# Paired amphipathic helix protein pst3 (pst3), Schizosaccharomyces pombe [O74755]

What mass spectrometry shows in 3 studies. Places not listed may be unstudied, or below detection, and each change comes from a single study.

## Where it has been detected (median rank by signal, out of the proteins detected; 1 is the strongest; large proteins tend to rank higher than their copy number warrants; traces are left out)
cultured cells — no. 1700 of 3600 (1 study)

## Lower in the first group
fission yeast p41-nmt1:slp1 cells grown in EMM; thiamine (6 h, slp1 repression) vs 0 h: 1.7× (n=4)
culture medium of Schizosaccharomyces pombe cells grown in defined synthetic medium for 12 h; phosphate starvation for 12 h vs phosphate-replete medium: 2.1× (n=3)